Title: PC 25:3

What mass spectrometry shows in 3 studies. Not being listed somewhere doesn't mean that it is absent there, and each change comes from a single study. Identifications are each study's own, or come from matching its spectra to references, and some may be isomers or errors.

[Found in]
kidney (Mus musculus) [1 study]
blood plasma (Rattus norvegicus) [1 study]
supraspinatus muscle (Rattus norvegicus) [1 study]